# Chlorocebus sabaeus SNRPB2 – Small nuclear ribonucleoprotein polypeptide B2 [A0A0D9RGY4]

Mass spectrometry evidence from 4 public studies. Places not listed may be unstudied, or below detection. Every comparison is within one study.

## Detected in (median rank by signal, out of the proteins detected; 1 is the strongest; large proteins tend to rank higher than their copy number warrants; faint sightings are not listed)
COS-7 cells: no. 1800 of 7900 (1 study)
Vero E6 cells (Chlorocebus sabaeus with Severe acute respiratory syndrome coronavirus 2): no. 1600 of 4400 (3 studies, 1100 to 3400)
Vero E6 cells: no. 2400 of 5100 (2 studies, 1200 to 3500)